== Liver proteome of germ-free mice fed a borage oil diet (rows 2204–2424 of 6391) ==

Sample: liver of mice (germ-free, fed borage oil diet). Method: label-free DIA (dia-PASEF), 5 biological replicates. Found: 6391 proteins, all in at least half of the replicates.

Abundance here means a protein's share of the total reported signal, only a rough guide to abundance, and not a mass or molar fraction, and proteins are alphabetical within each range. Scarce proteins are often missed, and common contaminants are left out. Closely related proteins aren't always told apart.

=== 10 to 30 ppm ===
Gene	Name
Aars2	Alanine--tRNA ligase, mitochondrial
Abca6	ATP-binding cassette sub-family A member 6
Abcc2	ATP-binding cassette sub-family C member 2
Abcf2	ATP-binding cassette sub-family F member 2
Abcf3	ATP-binding cassette sub-family F member 3
Akt1s1	Proline-rich AKT1 substrate 1
Akt2	RAC-beta serine/threonine-protein kinase
Alkbh5	RNA demethylase ALKBH5
Ap3d1	AP-3 complex subunit delta-1
Apoa5	Apolipoprotein A-V
Arglu1	Arginine and glutamate-rich protein 1
Arhgef7	Rho guanine nucleotide exchange factor 7
Arl1	ADP-ribosylation factor-like protein 1
Ate1	Arginyl-tRNA--protein transferase 1
Auh	Methylglutaconyl-CoA hydratase, mitochondrial
Aurkaip1	Small ribosomal subunit protein mS38
Azgp1	Zinc-alpha-2-glycoprotein
Bax	Apoptosis regulator BAX
Bcas2	Pre-mRNA-splicing factor SPF27
Bche	Cholinesterase
Bloc1s4	Biogenesis of lysosome-related organelles complex 1 subunit 4
Bola2	BolA-like protein 2
Brcc3	Lys-63-specific deubiquitinase BRCC36
Casp3	Caspase-3
Cavin1	Caveolae-associated protein 1
Cbx1	Chromobox protein homolog 1
Ccdc47	PAT complex subunit CCDC47
Cda	Cytidine deaminase
Cdc42bpb	Serine/threonine-protein kinase MRCK beta
Cdc73	Parafibromin
Cdk5	Cyclin-dependent kinase 5
Cdk5rap3	CDK5 regulatory subunit-associated protein 3
Cdkn2aip	CDKN2A-interacting protein
Cdv3	Protein CDV3
Cgnl1	Cingulin-like protein 1
Chd4	Chromodomain-helicase-DNA-binding protein 4
Chmp4b	Charged multivesicular body protein 4b
Clic1	Chloride intracellular channel protein 1
Cmc2	COX assembly mitochondrial protein 2 homolog
Cmpk2	UMP-CMP kinase 2, mitochondrial
Cnpy4	Protein canopy homolog 4
Cog2	Conserved oligomeric Golgi complex subunit 2
Commd3	COMM domain-containing protein 3
Coq5	2-methoxy-6-polyprenyl-1,4-benzoquinol methylase, mitochondrial
Csrp3	Cysteine and glycine-rich protein 3
Ctrb1	Chymotrypsinogen B
Ctss	Cathepsin S
Cul4b	Cullin-4B
Cyfip1	Cytoplasmic FMR1-interacting protein 1
Cyp8b1	7-alpha-hydroxycholest-4-en-3-one 12-alpha-hydroxylase
Czib	CXXC motif containing zinc binding protein
Dab2	Disabled homolog 2
Ddx3y	ATP-dependent RNA helicase DDX3Y
Dek	Protein DEK
Denr	Density-regulated protein
Dguok	Deoxyguanosine kinase, mitochondrial
Dnajb4	DnaJ homolog subfamily B member 4
Ears2	Nondiscriminating glutamyl-tRNA synthetase EARS2, mitochondrial
Ecm1	Extracellular matrix protein 1
Eif2d	Eukaryotic translation initiation factor 2D
Eif3k	Eukaryotic translation initiation factor 3 subunit K
Eif4h	Eukaryotic translation initiation factor 4H
Emc7	Endoplasmic reticulum membrane protein complex subunit 7
Emilin1	EMILIN-1
Enpp3	Ectonucleotide pyrophosphatase/phosphodiesterase family member 3
Eps15l1	Epidermal growth factor receptor substrate 15-like 1
Exoc2	Exocyst complex component 2
F10	Coagulation factor X
Faf1	FAS-associated factor 1
Fam114a1	Protein Noxp20
Fars2	Phenylalanine--tRNA ligase, mitochondrial
Fgl1	Fibrinogen-like protein 1
Fkbp15	FK506-binding protein 15
Fn3krp	Ketosamine-3-kinase
Fscn1	Fascin
Gas2	Growth arrest-specific protein 2
Gcsh	Glycine cleavage system H protein, mitochondrial
Gjb1	Gap junction beta-1 protein
Glyr1	Cytokine-like nuclear factor N-PAC
Gnai3	Guanine nucleotide-binding protein G(i) subunit alpha-3
Gnas	Guanine nucleotide-binding protein G(s) subunit alpha isoforms short
Gpld1	Phosphatidylinositol-glycan-specific phospholipase D
Grcc10	Protein C10
Gstm4	Glutathione S-transferase Mu 4
H1-5	Histone H1.5
Helz2	3'-5' exoribonuclease HELZ2
Hexa	Beta-hexosaminidase subunit alpha
Hmgn5	High mobility group nucleosome-binding domain-containing protein 5
Hmox1	Heme oxygenase 1
Hnmt	Histamine N-methyltransferase
Hnrnpll	Heterogeneous nuclear ribonucleoprotein L-like
Hspa1l	Heat shock 70 kDa protein 1-like
Ighg2b	Immunoglobulin heavy constant gamma 2B
Igkc	Immunoglobulin kappa constant
Inf2	Inverted formin-2
Irf3	Interferon regulatory factor 3
Iscu	Iron-sulfur cluster assembly enzyme ISCU
Isg15	Ubiquitin-like protein ISG15
Itga1	Integrin alpha-1
Kcmf1	E3 ubiquitin-protein ligase KCMF1
Kctd12	BTB/POZ domain-containing protein KCTD12
Kiaa0513	Uncharacterized protein KIAA0513
Kif13a	Kinesin-like protein KIF13A
Lancl2	LanC-like protein 2
Larp4b	La-related protein 4B
Ldhb	L-lactate dehydrogenase B chain
Lgals8	Galectin-8
Manba	Beta-mannosidase
Map2k4	Dual specificity mitogen-activated protein kinase kinase 4
Map7	Ensconsin
Mapk9	Mitogen-activated protein kinase 9
Mapkapk2	MAP kinase-activated protein kinase 2
Miga2	Mitoguardin 2
Mob4	MOB-like protein phocein
Mrpl32	Large ribosomal subunit protein bL32m
Mrps18b	Small ribosomal subunit protein mS40
Mrps28	Small ribosomal subunit protein bS1m
Msrb2	Methionine-R-sulfoxide reductase B2, mitochondrial
Mtor	Serine/threonine-protein kinase mTOR
Mtpap	Poly(A) RNA polymerase, mitochondrial
Mvb12a	Multivesicular body subunit 12A
Mvd	Diphosphomevalonate decarboxylase
Nagk	N-acetyl-D-glucosamine kinase
Napg	Gamma-soluble NSF attachment protein
Nasp	Nuclear autoantigenic sperm protein
Nat1	Arylamine N-acetyltransferase 1
Ndufaf6	NADH dehydrogenase (ubiquinone) complex I, assembly factor 6
Ndufb8	NADH dehydrogenase [ubiquinone] 1 beta subcomplex subunit 8, mitochondrial
Nfia	Nuclear factor 1 A-type
Nfkb1	Nuclear factor NF-kappa-B p105 subunit
Nisch	Nischarin
Nmrk1	Nicotinamide riboside kinase 1
Nsdhl	Sterol-4-alpha-carboxylate 3-dehydrogenase, decarboxylating
Nsf	Vesicle-fusing ATPase
Nubp1	Cytosolic Fe-S cluster assembly factor NUBP1
Nudt16	U8 snoRNA-decapping enzyme
Optn	Optineurin
Osbpl8	Oxysterol-binding protein-related protein 8
Paf1	RNA polymerase II-associated factor 1 homolog
Pak2	Serine/threonine-protein kinase PAK 2
Pam16	Mitochondrial import inner membrane translocase subunit TIM16
Pdcd2	Programmed cell death protein 2
Pdrg1	p53 and DNA damage-regulated protein 1
Pdxdc1	Pyridoxal-dependent decarboxylase domain-containing protein 1
Pdzd11	PDZ domain-containing protein 11
Pea15	Astrocytic phosphoprotein PEA-15
Pex11a	Peroxisomal membrane protein 11A
Pfdn1	Prefoldin subunit 1
Pgghg	Protein-glucosylgalactosylhydroxylysine glucosidase
Pgrmc2	Membrane-associated progesterone receptor component 2
Pid1	PTB-containing, cubilin and LRP1-interacting protein
Pld4	5'-3' exonuclease PLD4
Pnn	Pinin
Poglut3	Protein O-glucosyltransferase 3
Polr2i	DNA-directed RNA polymerase II subunit RPB9
Pomp	Proteasome maturation protein
Ppl	Periplakin
Preb	Guanine nucleotide-exchange factor SEC12
Prpf4	U4/U6 small nuclear ribonucleoprotein Prp4
Ptpn9	Tyrosine-protein phosphatase non-receptor type 9
Pts	6-pyruvoyl tetrahydrobiopterin synthase
Q9CWB7	Glutaredoxin-like protein C5orf63 homolog
Qki	KH domain-containing RNA-binding protein QKI
Rab3d	Ras-related protein Rab-3D
Rab8a	Ras-related protein Rab-8A
Rae1	mRNA export factor
Rars2	Probable arginine--tRNA ligase, mitochondrial
Rbbp7	Histone-binding protein RBBP7
Rbms1	RNA-binding motif, single-stranded-interacting protein 1
Rbp1	Retinol-binding protein 1
Renbp	N-acylglucosamine 2-epimerase
Rnaset2a/Rnaset2b	Ribonuclease T2-A
Rnpep	Aminopeptidase B
Rpap2	Putative RNA polymerase II subunit B1 CTD phosphatase Rpap2
Rufy3	Protein RUFY3
Sars2	Serine--tRNA ligase, mitochondrial
Scrib	Protein scribble homolog
Sepsecs	O-phosphoseryl-tRNA(Sec) selenium transferase
Serpinf2	Alpha-2-antiplasmin
Sf3a2	Splicing factor 3A subunit 2
Sgpl1	Sphingosine-1-phosphate lyase 1
Sh3gl1	Endophilin-A2
Sh3glb2	Endophilin-B2
Smc1a	Structural maintenance of chromosomes protein 1A
Snrpd1	Small nuclear ribonucleoprotein Sm D1
Snw1	SNW domain-containing protein 1
Sos1	Son of sevenless homolog 1
Srprb	Signal recognition particle receptor subunit beta
Stam	Signal transducing adapter molecule 1
Stau1	Double-stranded RNA-binding protein Staufen homolog 1
Stim1	Stromal interaction molecule 1
Syne2	Nesprin-2
Szrd1	SUZ RNA-binding domain-containing
Tbl1x	F-box-like/WD repeat-containing protein TBL1X
Thtpa	Thiamine-triphosphatase
Tmlhe	Trimethyllysine dioxygenase, mitochondrial
Tollip	Toll-interacting protein
Tomm34	Mitochondrial import receptor subunit TOM34
Trim14	Tripartite motif-containing protein 14
Trnt1	CCA tRNA nucleotidyltransferase 1, mitochondrial
Tsnax	Translin-associated protein X
Ttc32	Tetratricopeptide repeat protein 32
Tubb1	Tubulin beta-1 chain
Txlna	Alpha-taxilin
U2surp	U2 snRNP-associated SURP motif-containing protein
Ubr4	E3 ubiquitin-protein ligase UBR4
Ubxn7	UBX domain-containing protein 7
Utp3	Something about silencing protein 10
Vbp1	Prefoldin subunit 3
Vma22	Vacuolar ATPase assembly protein VMA22
Vps13c	Intermembrane lipid transfer protein VPS13C
Vps26c	Vacuolar protein sorting-associated protein 26C
Vps37b	Vacuolar protein sorting-associated protein 37B
Vps45	Vacuolar protein sorting-associated protein 45
Wdr5	WD repeat-containing protein 5
Xpo7	Exportin-7
Xrcc5	X-ray repair cross-complementing protein 5
Ybx3	Y-box-binding protein 3
Yme1l1	ATP-dependent zinc metalloprotease YME1L1
Zbtb20	Zinc finger and BTB domain-containing protein 20
Znf207	BUB3-interacting and GLEBS motif-containing protein ZNF207